== Protein abundance in the kidney of immunodeficient NSG mice (rows 1–533 of 5864) ==

Whole kidneys were taken from NSG mice, an immunodeficient strain lacking T, B and NK cells, and profiled by fast label-free data-independent acquisition. The mice had received vehicle, wild-type L-asparaginase, or the Q59L variant with reduced glutaminase activity, and were sampled from day 0 to day 8. All of these animals are pooled here into one kidney inventory. L-asparaginase is a leukaemia drug that depletes circulating asparagine and, in its wild-type form, glutamine.

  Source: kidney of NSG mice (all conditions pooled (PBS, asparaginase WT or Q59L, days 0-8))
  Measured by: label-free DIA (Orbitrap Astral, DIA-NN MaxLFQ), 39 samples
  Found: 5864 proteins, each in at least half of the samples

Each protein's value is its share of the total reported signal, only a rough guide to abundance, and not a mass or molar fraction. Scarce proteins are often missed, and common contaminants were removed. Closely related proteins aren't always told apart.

gene,accession,abundance (%)
Hbb-bs,A8DUK4,4.3
Hba,P01942,3.3
Actb/Actg1,P60710,1.1
Atp5f1b,P56480,0.99
H4c1,P62806,0.72
Cox5b,P19536,0.7
Prdx5,P99029,0.69
Gapdh,P16858,0.68
Aldob,Q91Y97,0.67
Atp5f1a,Q03265,0.59
Alb,P07724,0.54
Mdh1,P14152,0.51
Dbi,P31786,0.51
Acadm,P45952,0.48
Hspe1,Q64433,0.46
Ass1,P16460,0.45
Acsm2,Q8K0L3,0.45
Pdzk1,Q9JIL4,0.44
Serpina1b,P22599,0.43
Ppia,P17742,0.43
Hspa5,P20029,0.42
Calm1/Calm2/Calm3,P0DP26,0.41
Mdh2,P08249,0.38
Aldh6a1,Q9EQ20,0.37
Prdx1,P35700,0.37
Acy3,Q91XE4,0.36
Akr1a1,Q9JII6,0.36
Hadh,Q61425,0.36
Eef1a1,P10126,0.35
Cat,P24270,0.35
Pgk1,P09411,0.35
Slc25a5,P51881,0.33
Atp1a1,Q8VDN2,0.33
Nme1,P15532,0.32
Etfa,Q99LC5,0.32
Ldha,P06151,0.32
Txn,P10639,0.31
Pcbd1,P61458,0.31
Idh1,O88844,0.3
H2bc18,Q64525,0.3
Hsp90ab1,P11499,0.3
Acat1,Q8QZT1,0.29
Cyb5a,P56395,0.29
Etfb,Q9DCW4,0.29
Eno1,P17182,0.29
Hao2,Q9NYQ2,0.29
Hspd1,P63038,0.29
Tpi1,P17751,0.28
Ldhb,P16125,0.28
Nherf1,P70441,0.28
Scp2,P32020,0.28
Cycs,P62897,0.28
Atp5f1d,Q9D3D9,0.27
Hspa9,P38647,0.26
Ca2,P00920,0.26
Gpx3,P46412,0.26
Serpina3k,P07759,0.26
Atp5pf,P97450,0.25
Pdia3,P27773,0.25
S100g,P97816,0.25
Hspa8,P63017,0.24
Cox4i1,P19783,0.24
Aco2,Q99KI0,0.24
Rplp2,P99027,0.23
Fbp1,Q9QXD6,0.23
Ywhaz,P63101,0.23
P4hb,P09103,0.22
Adh1,P00329,0.22
Oxct1,Q9D0K2,0.21
Pebp1,P70296,0.21
Tuba4a,P68368,0.21
Apoa1,Q00623,0.21
Atp5f1c,Q91VR2,0.2
Uqcrc1,Q9CZ13,0.2
Cox5a,P12787,0.2
Tnnt3,Q9QZ47,0.2
Myl6,Q60605,0.2
Nudt19,P11930,0.2
Acox1,Q9R0H0,0.2
Bphl,Q8R164,0.19
Hnrnpa2b1,O88569,0.19
Sdha,Q8K2B3,0.19
Gpx1,P11352,0.18
Ces2c,Q91WG0,0.18
Vil1,Q62468,0.18
Prdx4,O08807,0.18
Msn,P26041,0.18
Ndufv2,Q9D6J6,0.18
Cryz,P47199,0.18
Hibadh,Q99L13,0.18
Ivd,Q9JHI5,0.17
Rida,P52760,0.17
Pc,Q05920,0.17
Tpm3,P21107,0.17
Dld,O08749,0.17
Aldoa,P05064,0.17
Prdx2,Q61171,0.17
Calb1,P12658,0.17
Ptms,Q9D0J8,0.17
Pecr,Q99MZ7,0.16
Ndufs4,Q9CXZ1,0.16
Cndp2,Q9D1A2,0.16
Fah,P35505,0.16
Sod1,P08228,0.16
Mif,P34884,0.16
Acads,Q07417,0.16
Tufm,Q8BFR5,0.16
C1qbp,O35658,0.15
Actn4,P57780,0.15
Ywhae,P62259,0.15
Aldh4a1,Q8CHT0,0.15
Glud1,P26443,0.15
Sord,Q64442,0.15
Idh2,P54071,0.15
Keg1,Q9DCY0,0.15
Tubb4b,P68372,0.15
Cryl1,Q99KP3,0.15
Atp5mf,P56135,0.14
Got2,P05202,0.14
Ndufs3,Q9DCT2,0.14
Cox7a2,P48771,0.14
Sptan1,P16546,0.14
Atp5pd,Q9DCX2,0.14
Selenbp1,P17563,0.14
Gstm1,P10649,0.14
Mtco2,P00405,0.14
Uqcrc2,Q9DB77,0.14
Ggt1,Q60928,0.14
Hnrnpa3,Q8BG05,0.14
Calr,P14211,0.14
Atp5po,Q9DB20,0.14
Aldh2,P47738,0.14
Prdx3,P20108,0.14
Cox7c,P17665,0.14
Echs1,Q8BH95,0.14
Aldh9a1,Q9JLJ2,0.14
Ddt,O35215,0.14
Cyp4b1,Q64462,0.14
Slc25a3,Q8VEM8,0.13
Atp6v1e1,P50518,0.13
H1-4,P43274,0.13
Rps28,P62858,0.13
Pgam1,Q9DBJ1,0.13
Glyat,Q91XE0,0.13
Q91V76,Q91V76,0.13
Sod2,P09671,0.13
Tuba1a,P68369,0.13
Rps27a,P62983,0.13
Grhpr,Q91Z53,0.13
Pipox,Q9D826,0.12
Hint1,P70349,0.12
Lactb2,Q99KR3,0.12
Ptma,P26350,0.12
Ldhd,Q7TNG8,0.12
Suclg2,Q9Z2I8,0.12
Acadl,P51174,0.12
Ces1f,Q91WU0,0.12
Atp1b1,P14094,0.12
Atp6v1a,P50516,0.12
Ephx2,P34914,0.12
Lrp5,Q91VN0,0.11
Hnrnpk,P61979,0.11
Fh,P97807,0.11
Tpm3-rs7,D3Z2H9,0.11
St13,Q99L47,0.11
Sdhb,Q9CQA3,0.11
Npm1,Q61937,0.11
Uqcrb,Q9D855,0.11
Akr1c21,Q91WR5,0.11
Vim,P20152,0.11
Tpm1,P58771,0.11
Acaa1a,Q921H8,0.11
Ogdh,Q60597,0.11
Clic1,Q9Z1Q5,0.11
Atp5me,Q06185,0.11
Aldh1l1,Q8R0Y6,0.11
H1-0,P10922,0.11
Tkt,P40142,0.11
Ddah1,Q9CWS0,0.11
Kdm2b,Q6P1G2,0.11
Anxa5,P48036,0.11
Pdzk1ip1,Q9CQH0,0.11
Atp6v1g1,Q9CR51,0.1
Gstz1,Q9WVL0,0.1
Pah,P16331,0.1
Fabp3,P11404,0.1
Pzp,Q61838,0.1
Myl9,Q9CQ19,0.1
Hpx,Q91X72,0.1
Atp6v1b2,P62814,0.1
Pdhb,Q9D051,0.1
Ehhadh,Q9DBM2,0.1
Lap3,Q9CPY7,0.1
Gpi,P06745,0.1
Sult1d1,Q3UZZ6,0.099
Ndufs8,Q8K3J1,0.099
Rdx,P26043,0.099
Dbt,P53395,0.099
Ndufa4,Q62425,0.098
Nme2,Q01768,0.097
Acy1,Q99JW2,0.097
Gm2a,Q60648,0.097
Esd,Q9R0P3,0.097
Tagln2,Q9WVA4,0.096
Ttr,P07309,0.096
Decr1,Q9CQ62,0.096
Lasp1,Q61792,0.095
Ezr,P26040,0.095
Hsd17b4,P51660,0.095
Gatm,Q9D964,0.095
Prdx6,O08709,0.095
Vcp,Q01853,0.094
Aldh7a1,Q9DBF1,0.094
Dab2,P98078,0.093
Hint2,Q9D0S9,0.093
Pter,Q60866,0.092
Slc27a2,O35488,0.092
Dlst,Q9D2G2,0.091
Cs,Q9CZU6,0.091
Ndufb10,Q9DCS9,0.091
Gk,Q64516,0.09
Rack1,P68040,0.09
Ndufs1,Q91VD9,0.089
Tpt1,P63028,0.089
Cacna1s,Q02789,0.088
Apoa4,P06728,0.088
Dao,P18894,0.087
Serpina1a/Serpina1c,P07758,0.086
Ndufa10,Q99LC3,0.086
Gdi2,Q61598,0.085
Lrp2,A2ARV4,0.084
Me1,P06801,0.084
Hmgb1,P63158,0.084
Tst,P52196,0.084
Lin7c,O88952,0.083
Gstt2,Q61133,0.083
Vdac1,Q60932,0.083
Eif4a1,P60843,0.083
Ca3,P16015,0.083
Kng1,O08677,0.082
Ncl,P09405,0.082
Pkm,P52480,0.082
Uqcrfs1,Q9CR68,0.081
Sucla2,Q9Z2I9,0.081
Rps3,P62908,0.081
Qdpr,Q8BVI4,0.081
Atox1,O08997,0.08
Arf5,P84084,0.079
Aco1,P28271,0.079
Cmbl,Q8R1G2,0.079
Hsp90b1,P08113,0.079
Hadhb,Q99JY0,0.079
Slc25a4,P48962,0.078
Atp5pb,Q9CQQ7,0.078
Taldo1,Q93092,0.077
Msra,Q9D6Y7,0.077
Myl12b,Q3THE2,0.077
Mrpl12,Q9DB15,0.077
Sptbn1,Q62261,0.076
Gpd1,P13707,0.076
Ak2,Q9WTP6,0.076
Acsm3,Q3UNX5,0.075
Cisd1,Q91WS0,0.074
Pfn1,P62962,0.074
Dlat,Q8BMF4,0.074
Ywhab,Q9CQV8,0.074
Immt,Q8CAQ8,0.073
Rab1a,P62821,0.073
Cfl2,P45591,0.073
Ahcy,P50247,0.073
Rps12,P63323,0.072
Cttn,Q60598,0.072
Atp6v1f,Q9D1K2,0.072
Fabp4,P04117,0.072
Rpl27a,P14115,0.071
Hsp90aa1,P07901,0.071
Bdh1,Q80XN0,0.07
Ndrg1,Q62433,0.069
Eef2,P58252,0.069
Aifm1,Q9Z0X1,0.069
Ces1d,Q8VCT4,0.068
Pdha1,P35486,0.068
Rps21,Q9CQR2,0.068
Phb1,P67778,0.068
A4gnt,Q14BT6,0.068
Clybl,Q8R4N0,0.068
Ethe1,Q9DCM0,0.067
Arhgdia,Q99PT1,0.067
Ppa2,Q91VM9,0.067
Eci1,P42125,0.067
Gatd3,Q9D172,0.067
Sri,Q6P069,0.067
Cltc,Q68FD5,0.067
Ndufv1,Q91YT0,0.066
Cpt2,P52825,0.066
Fkbp1a,P26883,0.066
Rpl17,Q9CPR4,0.065
Fgb,Q8K0E8,0.065
Ca1,P13634,0.065
Gcdh,Q60759,0.065
Set,Q9EQU5,0.064
Tpm4,Q6IRU2,0.064
Ywhag,P61982,0.064
Acta1,P68134,0.063
Acaa2,Q8BWT1,0.063
Myh9,Q8VDD5,0.063
Rps10,P63325,0.062
Cotl1,Q9CQI6,0.062
Rps16,P14131,0.062
Mug1,P28665,0.062
Tkfc,Q8VC30,0.062
Cltb,Q6IRU5,0.062
Abhd14b,Q8VCR7,0.062
Ces1c,P23953,0.06
Lman2,Q9DBH5,0.06
Nedd8,P29595,0.06
Mep1a,P28825,0.06
Idh3a,Q9D6R2,0.06
Chdh,Q8BJ64,0.059
Naca,P70670,0.059
Slc4a4,O88343,0.059
Etfdh,Q921G7,0.059
Cmpk1,Q9DBP5,0.059
Inmt,P40936,0.059
Cfl1,P18760,0.058
Phb2,O35129,0.058
C3,P01027,0.058
Aass,Q99K67,0.058
Stip1,Q60864,0.058
Mpst,Q99J99,0.057
Ppib,P24369,0.057
Ndufa9,Q9DC69,0.057
Ndufs2,Q91WD5,0.056
Coasy,Q9DBL7,0.056
Rpl4,Q9D8E6,0.056
Hykk,Q5U5V2,0.056
Cyb5r3,Q9DCN2,0.055
Rpl18,P35980,0.055
Pdia4,P08003,0.055
Rps15a,P62245,0.055
Acadvl,P50544,0.055
Rab11b,P46638,0.054
Ndufa8,Q9DCJ5,0.054
Srsf1,Q6PDM2,0.054
Rps3a,P97351,0.054
Ndufv3,Q8BK30,0.054
Akr1c14,Q91WT7,0.054
Pccb,Q99MN9,0.054
Aldh8a1,Q8BH00,0.053
Hadha,Q8BMS1,0.053
Pcca,Q91ZA3,0.053
Acot2,Q9QYR9,0.053
Alad,P10518,0.053
Asl,Q91YI0,0.053
Shmt2,Q9CZN7,0.053
Nucb1,Q02819,0.053
Abat,P61922,0.052
Nsfl1c,Q9CZ44,0.052
Ewsr1,Q61545,0.052
Hgd,O09173,0.052
Bdh2,Q8JZV9,0.052
Idh3b,Q91VA7,0.052
Dpep1,P31428,0.052
Crot,Q9DC50,0.052
Acox3,Q9EPL9,0.051
Hibch,Q8QZS1,0.051
Rpl6,P47911,0.051
Ctsb,P10605,0.051
Hsd17b10,O08756,0.051
Prkcsh,O08795,0.051
Aspa,Q8R3P0,0.051
Pgls,Q9CQ60,0.051
Suclg1,Q9WUM5,0.05
Rpl14,Q9CR57,0.05
Ran,P62827,0.05
Gsr,P47791,0.05
Hnrnpd,Q60668,0.05
Ak3,Q9WTP7,0.05
Ndufab1,Q9CR21,0.05
Hnrnpa1,P49312,0.05
Hmgcl,P38060,0.05
Sdr39u1,Q5M8N4,0.049
Dhrs4,Q99LB2,0.049
Nnt,Q61941,0.049
Cald1,E9QA15,0.049
Ckmt1,P30275,0.049
Rpl13a,P19253,0.048
Anpep,P97449,0.048
Glo1,Q9CPU0,0.048
Rps9,Q6ZWN5,0.048
Ndufb8,Q9D6J5,0.048
Scrn2,Q8VCA8,0.048
Arpc4,P59999,0.048
Slc5a2,Q923I7,0.048
Fga,E9PV24,0.047
Kgd4,Q9CQX8,0.047
Bpnt1,Q9Z0S1,0.047
Apoa2,P09813,0.047
Akr7a2,Q8CG76,0.047
Lad1,P57016,0.047
Rad23b,P54728,0.046
Ctsd,P18242,0.046
Rpl22,P67984,0.046
Clta,O08585,0.046
Rps2,P25444,0.046
Psma7,Q9Z2U0,0.046
Ndufa12,Q7TMF3,0.046
Mthfd1,Q922D8,0.046
Ndufa7,Q9Z1P6,0.045
Cth,Q8VCN5,0.045
C4b,P01029,0.045
Sardh,Q99LB7,0.045
Ndufa6,Q9CQZ5,0.045
Rps14,P62264,0.045
Tmsb4x,P20065,0.045
Atp5mg,Q9CPQ8,0.045
Hdgf,P51859,0.044
Glyctk,Q8QZY2,0.044
Gstk1,Q9DCM2,0.044
Ndufa5,Q9CPP6,0.044
Chchd3,Q9CRB9,0.044
Ehd1,Q9WVK4,0.044
Gstp1,P19157,0.044
Glod4,Q9CPV4,0.044
Anp32a,O35381,0.044
Orm1,Q60590,0.043
Vcl,Q64727,0.043
Pbld1,Q9DCG6,0.043
Rpsa,P14206,0.042
Apeh,Q8R146,0.042
Slc22a6,Q8VC69,0.042
Pnp,P23492,0.042
Acss1,Q99NB1,0.042
Fgg,Q8VCM7,0.042
Rps13,P62301,0.042
Rpl7a,P12970,0.042
Fus,P56959,0.041
Eci2,Q9WUR2,0.041
Actr2,P61161,0.041
Uqcrq,Q9CQ69,0.041
Gc,P21614,0.041
Gnpda1,O88958,0.041
Wdr1,O88342,0.041
Sars1,P26638,0.041
Mmut,P16332,0.041
Ndufb5,Q9CQH3,0.041
H2az1/H2az2,P0C0S6,0.041
Hspg2,Q05793,0.041
Dglucy,Q8BH86,0.041
Grpel1,Q99LP6,0.041
Fahd1,Q8R0F8,0.04
Ndufb3,Q9CQZ6,0.04
Rpl13,P47963,0.04
Eif4b,Q8BGD9,0.04
Ndufs7,Q9DC70,0.04
Flnb,Q80X90,0.04
Ren1,P06281,0.04
Pbld2,Q9CXN7,0.039
Slc22a2,O70577,0.039
Ndufa13,Q9ERS2,0.039
Uqcr10,Q8R1I1,0.039
Klc4,Q9DBS5,0.039
Cda,P56389,0.039
Cct2,P80314,0.039
Galm,Q8K157,0.039
Calml4,Q91WQ9,0.039
Gss,P51855,0.039
Pck1,Q9Z2V4,0.039
Csad,Q9DBE0,0.039
Cryzl2,Q3UNZ8,0.039
Gsn,P13020,0.039
Psmb7,P70195,0.038
Dhfr,P00375,0.038
Epb41,P48193,0.038
Hnrnpf,Q9Z2X1,0.038
Kyat3,Q71RI9,0.038
Tgm2,P21981,0.038
Eef1d,P57776,0.038
Lmna,P48678,0.038
Cubn,Q9JLB4,0.038
Txnl1,Q8CDN6,0.038
Agxt2,Q3UEG6,0.038
Rab35,Q6PHN9,0.038
Acad11,Q80XL6,0.038
Tpk1,Q9R0M5,0.038
Actg2,P63268,0.037
Srsf6,Q3TWW8,0.037
Ndufs6,P52503,0.037
Capza2,P47754,0.037
Usp5,P56399,0.037
Cpox,P36552,0.037
Abcg2,Q7TMS5,0.037
L2hgdh,Q91YP0,0.037
Got1,P05201,0.037
Ugt3a2,Q8JZZ0,0.037
Mccc1,Q99MR8,0.036
Ugt1a9,Q62452,0.036
Gstt3,Q99L20,0.036
Pcbp1,P60335,0.036
Rab5c,P35278,0.036
Stard10,Q9JMD3,0.036
Acad10,Q8K370,0.036
Tpmt,O55060,0.036
Slc25a11,Q9CR62,0.036
Pacsin2,Q9WVE8,0.036
Mccc2,Q3ULD5,0.036
Ap1b1,O35643,0.036
Vtn,P29788,0.035
Nipsnap1,O55125,0.035
Mapt,P10637,0.035
Hagh,Q99KB8,0.035
Cstb,Q62426,0.035
Ndufb9,Q9CQJ8,0.035
Rpl5,P47962,0.035
Nampt,Q99KQ4,0.035
Ugp2,Q91ZJ5,0.035
Uba1,Q02053,0.035
Trap1,Q9CQN1,0.035
Prxl2a,Q9CYH2,0.035
Cox6c,Q9CPQ1,0.035
Bsg,P18572,0.034
Ahnak,E9Q616,0.034
Comt,O88587,0.034
Rpl3,P27659,0.034
Ptbp1,P17225,0.034
Arpc2,Q9CVB6,0.034
Tln1,P26039,0.034
Hnrnpm,Q9D0E1,0.034
Ak4,Q9WUR9,0.034
Rplp0,P14869,0.034
Stx7,O70439,0.034
Rps25,P62852,0.034
Hsd17b11,Q9EQ06,0.034

Proximal-tubule metabolism is prominent, with aldolase B, the acyl-CoA synthetase ACSM2, hydroxyacid oxidase 2 and the scaffold PDZK1 high in the ranking alongside mitochondrial enzymes of fatty-acid oxidation. Haemoglobin, albumin and alpha-1-antitrypsin also rank high, most likely reflecting blood and plasma retained in the tissue.